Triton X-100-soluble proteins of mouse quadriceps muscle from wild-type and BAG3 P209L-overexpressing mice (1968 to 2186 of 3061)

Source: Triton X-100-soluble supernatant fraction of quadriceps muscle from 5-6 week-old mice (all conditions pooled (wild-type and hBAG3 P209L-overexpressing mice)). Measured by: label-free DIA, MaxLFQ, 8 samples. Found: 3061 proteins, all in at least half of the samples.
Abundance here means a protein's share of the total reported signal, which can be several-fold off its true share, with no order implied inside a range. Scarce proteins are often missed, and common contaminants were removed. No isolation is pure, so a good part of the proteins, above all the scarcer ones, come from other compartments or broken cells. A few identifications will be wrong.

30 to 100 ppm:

| gene name | name |
| --- | --- |
| Aamp | Angio-associated migratory protein |
| Abcf3 | ATP-binding cassette sub-family F member 3 |
| Abcg2 | Broad substrate specificity ATP-binding cassette transporter ABCG2 |
| Acaca | Acetyl-CoA carboxylase 1 |
| Acy1 | Aminoacylase-1 |
| Agk | Acylglycerol kinase, mitochondrial |
| Akt1s1 | Proline-rich AKT1 substrate 1 |
| Aldh18a1 | Delta-1-pyrroline-5-carboxylate synthase |
| Aldh3a2 | Aldehyde dehydrogenase family 3 member A2 |
| Aldh5a1 | Succinate-semialdehyde dehydrogenase, mitochondrial |
| Alpk3 | Alpha-protein kinase 3 |
| Amacr | Alpha-methylacyl-CoA racemase |
| Ano6 | Anoctamin-6 |
| Ap1g1 | AP-1 complex subunit gamma-1 |
| Apex1 | DNA repair nuclease/redox regulator APEX1 |
| Arih2 | E3 ubiquitin-protein ligase ARIH2 |
| Armt1 | Damage-control phosphatase ARMT1 |
| Atp6v0d1 | V-type proton ATPase subunit d 1 |
| Atp8a1 | Phospholipid-transporting ATPase IA |
| Aup1 | Lipid droplet-regulating VLDL assembly factor AUP1 |
| Azgp1 | Zinc-alpha-2-glycoprotein |
| Bag1 | BAG family molecular chaperone regulator 1 |
| Bak1 | Bcl-2 homologous antagonist/killer |
| Banf1 | Barrier-to-autointegration factor |
| Basp1 | Brain acid soluble protein 1 |
| Bax | Apoptosis regulator BAX |
| Bckdk | Branched-chain alpha-ketoacid dehydrogenase kinase |
| Bdh1 | D-beta-hydroxybutyrate dehydrogenase, mitochondrial |
| Cald1 | Caldesmon 1 |
| Cbx1 | Chromobox protein homolog 1 |
| Ccdc6 | Coiled-coil domain-containing protein 6 |
| Cd34 | Hematopoietic progenitor cell antigen CD34 |
| Cd44 | CD44 antigen |
| Cd47 | Leukocyte surface antigen CD47 |
| Cd82 | CD82 antigen |
| Cdk5rap3 | CDK5 regulatory subunit-associated protein 3 |
| Cdkn1b | Cyclin-dependent kinase inhibitor 1B |
| Cfb | Complement factor B |
| Chmp5 | Charged multivesicular body protein 5 |
| Cilp2 | Cartilage intermediate layer protein 2 |
| Ckap5 | Cytoskeleton-associated protein 5 |
| Clasp1 | CLIP-associating protein 1 |
| Clec3b | Tetranectin |
| Clic4 | Chloride intracellular channel protein 4 |
| Clpx | ATP-dependent clpX-like chaperone, mitochondrial |
| Cnksr1 | Connector enhancer of kinase suppressor of Ras 1 |
| Cnn3 | Calponin-3 |
| Col3a1 | Collagen alpha-1(III) chain |
| Coro1c | Coronin-1C |
| Cpox | Oxygen-dependent coproporphyrinogen-III oxidase, mitochondrial |
| Cpq | Carboxypeptidase Q |
| Creld1 | Protein disulfide isomerase Creld1 |
| Ctsc | Dipeptidyl peptidase 1 |
| Dcun1d1 | DCN1-like protein 1 |
| Dglucy | D-glutamate cyclase, mitochondrial |
| Dguok | Deoxyguanosine kinase, mitochondrial |
| Dhx29 | ATP-dependent RNA helicase DHX29 |
| Dhx9 | ATP-dependent RNA helicase A |
| Dnajb12 | DnaJ homolog subfamily B member 12 |
| Dnajb2 | DnaJ homolog subfamily B member 2 |
| Dnajc5 | DnaJ homolog subfamily C member 5 |
| Dnm1 | Dynamin-1 |
| Dynll2 | Dynein light chain 2, cytoplasmic |
| Ecm1 | Extracellular matrix protein 1 |
| Eif2b4 | Translation initiation factor eIF2B subunit delta |
| Eif5b | Eukaryotic translation initiation factor 5B |
| Emc6 | ER membrane protein complex subunit 6 |
| Enoph1 | Enolase-phosphatase E1 |
| Enpep | Glutamyl aminopeptidase |
| Entpd1 | Ectonucleoside triphosphate diphosphohydrolase 1 |
| Epdr1 | Mammalian ependymin-related protein 1 |
| Ergic1 | Endoplasmic reticulum-Golgi intermediate compartment protein 1 |
| Ermp1 | Endoplasmic reticulum metallopeptidase 1 |
| Fam98b | Protein FAM98B |
| Fbl | rRNA 2'-O-methyltransferase fibrillarin |
| Fkbp5 | Peptidyl-prolyl cis-trans isomerase FKBP5 |
| Flad1 | FAD synthase |
| Flot1 | Flotillin-1 |
| Gclm | Glutamate--cysteine ligase regulatory subunit |
| Gda | Guanine deaminase |
| Ggct | Gamma-glutamylcyclotransferase |
| Gimap4 | GTPase IMAP family member 4 |
| Gipc1 | PDZ domain-containing protein GIPC1 |
| Gls | Glutaminase kidney isoform, mitochondrial |
| Gnaq | Guanine nucleotide-binding protein G(q) subunit alpha |
| Gosr2 | Golgi SNAP receptor complex member 2 |
| Gtpbp1 | GTP-binding protein 1 |
| H2-Q10 | H-2 class I histocompatibility antigen, Q10 alpha chain |
| H2az1/H2az2 | Histone H2A.Z |
| Hccs | Holocytochrome c-type synthase |
| Hgs | Hepatocyte growth factor-regulated tyrosine kinase substrate |
| Htatsf1 | 17S U2 SnRNP complex component HTATSF1 |
| Htra2 | Serine protease HTRA2, mitochondrial |
| Igtp | Immunity-related GTPase family M protein 3 |
| Ilf3 | Interleukin enhancer-binding factor 3 |
| Inmt | Indolethylamine N-methyltransferase |
| Irs1 | Insulin receptor substrate 1 |
| Itga5 | Integrin alpha-5 |
| Itih4 | Inter alpha-trypsin inhibitor, heavy chain 4 |
| Larp1 | La-related protein 1 |
| Lbr | Delta(14)-sterol reductase LBR |
| Ldhd | Probable D-lactate dehydrogenase, mitochondrial |
| Limch1 | LIM and calponin homology domains-containing protein 1 |
| Lman2l | VIP36-like protein |
| Lrp1 | Prolow-density lipoprotein receptor-related protein 1 |
| Lsm8 | U6 snRNA-associated Sm-like protein LSm8 |
| M6pr | Cation-dependent mannose-6-phosphate receptor |
| Mapkapk2 | MAP kinase-activated protein kinase 2 |
| Mapre2 | Microtubule-associated protein RP/EB family member 2 |
| Marchf5 | E3 ubiquitin-protein ligase MARCHF5 |
| Mob1b/Mob1a | MOB kinase activator 1B |
| Mpp1 | 55 kDa erythrocyte membrane protein |
| Mrpl37 | Large ribosomal subunit protein mL37 |
| Mrpl41 | Large ribosomal subunit protein mL41 |
| Mrps22 | Small ribosomal subunit protein mS22 |
| Mtfr1l | Mitochondrial fission regulator 1-like |
| Mybbp1a | Myb-binding protein 1A |
| Myo1c | Unconventional myosin-Ic |
| Naa20 | N-alpha-acetyltransferase 20 |
| Nck1 | SH2/SH3 adapter protein Nck1 |
| Ndufaf1 | Complex I intermediate-associated protein 30, mitochondrial |
| Ndufaf3 | NADH dehydrogenase [ubiquinone] 1 alpha subcomplex assembly factor 3 |
| Ndufaf7 | Protein arginine methyltransferase NDUFAF7, mitochondrial |
| Necap2 | Adaptin ear-binding coat-associated protein 2 |
| Ngly1 | Peptide-N(4)-(N-acetyl-beta-glucosaminyl)asparagine amidase |
| Nherf2 | Na(+)/H(+) exchange regulatory cofactor NHE-RF2 |
| Nif3l1 | NIF3-like protein 1 |
| Nit1 | Deaminated glutathione amidase |
| Nt5c1a | Cytosolic 5'-nucleotidase 1A |
| Nudt4 | Diphosphoinositol polyphosphate phosphohydrolase 2 |
| Nup54 | Nuclear pore complex protein Nup54 |
| Nxn | Nucleoredoxin |
| Odr4 | Protein odr-4 homolog |
| Orm1 | Alpha-1-acid glycoprotein 1 |
| Osbpl6 | Oxysterol-binding protein-related protein 6 |
| Osbpl9 | Oxysterol-binding protein-related protein 9 |
| Otud6b | Deubiquitinase OTUD6B |
| P4ha2 | Prolyl 4-hydroxylase subunit alpha-2 |
| Pcp4l1 | Purkinje cell protein 4-like protein 1 |
| Pdcd10 | Programmed cell death protein 10 |
| Perm1 | PGC-1 and ERR-induced regulator in muscle protein 1 |
| Pgm2 | Phosphopentomutase |
| Pitpnb | Phosphatidylinositol transfer protein beta isoform |
| Plcd1 | 1-phosphatidylinositol 4,5-bisphosphate phosphodiesterase delta-1 |
| Plcd4 | 1-phosphatidylinositol 4,5-bisphosphate phosphodiesterase delta-4 |
| Plin3 | Perilipin-3 |
| Pm20d2 | Xaa-Arg dipeptidase |
| Ppcs | Phosphopantothenate--cysteine ligase |
| Ppm1f | Protein phosphatase 1F |
| Ppme1 | Protein phosphatase methylesterase 1 |
| Ppp1r14c | Protein phosphatase 1 regulatory subunit 14C |
| Ppp2r3a | 3222402P14Rik protein |
| Ppp2r5d | Serine/threonine-protein phosphatase 2A 56 kDa regulatory subunit |
| Prpf19 | Pre-mRNA-processing factor 19 |
| Psat1 | Phosphoserine aminotransferase |
| Psme3 | Proteasome activator complex subunit 3 |
| Ptpn1 | Tyrosine-protein phosphatase non-receptor type 1 |
| Ptrhd1 | Putative peptidyl-tRNA hydrolase PTRHD1 |
| Qki | KH domain-containing RNA-binding protein QKI |
| Qrsl1 | Glutamyl-tRNA(Gln) amidotransferase subunit A, mitochondrial |
| Rab3gap2 | Rab3 GTPase-activating protein non-catalytic subunit |
| Rap1gds1 | Rap1 GTPase-GDP dissociation stimulator 1 |
| Rbfox1 | RNA binding protein fox-1 homolog 1 |
| Rbm8a | RNA-binding protein 8A |
| Rbp1 | Retinol-binding protein 1 |
| Rcn1 | Reticulocalbin-1 |
| Reep1 | Receptor expression-enhancing protein 1 |
| Rhot1 | Mitochondrial Rho GTPase 1 |
| Rhot2 | Mitochondrial Rho GTPase 2 |
| Rnpep | Aminopeptidase B |
| Rprd1b | Regulation of nuclear pre-mRNA domain-containing protein 1B |
| Rras2 | Ras-related protein R-Ras2 |
| Sar1a | Small COPII coat GTPase SAR1A |
| Sars2 | Serine--tRNA ligase, mitochondrial |
| Sbds | Ribosome maturation protein SBDS |
| Scamp2 | Secretory carrier-associated membrane protein 2 |
| Scamp3 | Secretory carrier-associated membrane protein 3 |
| Serpinb9 | Leukocyte elastase inhibitor |
| Setd3 | Actin-histidine N-methyltransferase |
| Sf3b3 | Splicing factor 3B subunit 3 |
| Sgpl1 | Sphingosine-1-phosphate lyase 1 |
| Slc29a1 | Equilibrative nucleoside transporter 1 |
| Smc3 | Structural maintenance of chromosomes protein 3 |
| Snrnp200 | U5 small nuclear ribonucleoprotein 200 kDa helicase |
| Snrpa | U1 small nuclear ribonucleoprotein A |
| Snx1 | Sorting nexin-1 |
| Snx27 | Sorting nexin-27 |
| Sod3 | Extracellular superoxide dismutase [Cu-Zn] |
| Sorbs1 | Sorbin and SH3 domain-containing protein 1 |
| Specc1 | Cytospin-B |
| Spg7 | Mitochondrial inner membrane m-AAA protease component paraplegin |
| Srp72 | Signal recognition particle subunit SRP72 |
| St3gal6 | Type 2 lactosamine alpha-2,3-sialyltransferase |
| Svil | Supervillin |
| Tbc1d17 | TBC1 domain family member 17 |
| Tbca | Tubulin-specific chaperone A |
| Tcea1 | Transcription elongation factor A protein 1 |
| Tha1 | L-threonine aldolase |
| Thnsl2 | Threonine synthase-like 2 |
| Thtpa | Thiamine-triphosphatase |
| Timm10 | Mitochondrial import inner membrane translocase subunit Tim10 |
| Tppp | Tubulin polymerization-promoting protein |
| Trim47 | E3 ubiquitin-protein ligase TRIM47 |
| Trnt1 | CCA tRNA nucleotidyltransferase 1, mitochondrial |
| Tubb6 | Tubulin beta-6 chain |
| Uba5 | Ubiquitin-like modifier-activating enzyme 5 |
| Ube2g2 | Ubiquitin-conjugating enzyme E2 G2 |
| Ube2o | (E3-independent) E2 ubiquitin-conjugating enzyme UBE2O |
| Ube2z | Ubiquitin-conjugating enzyme E2 Z |
| Ube3a | Ubiquitin-protein ligase E3A |
| Ufl1 | E3 UFM1-protein ligase 1 |
| Usp10 | Ubiquitin carboxyl-terminal hydrolase 10 |
| Utrn | Utrophin |
| Vasp | Vasodilator-stimulated phosphoprotein |
| Vcan | Versican core protein |
| Vps37c | Vacuolar protein sorting-associated protein 37C |
| Vta1 | Vacuolar protein sorting-associated protein VTA1 homolog |
| Vti1a | Vesicle transport through interaction with t-SNAREs homolog 1A |
| Znrd2 | Protein ZNRD2 |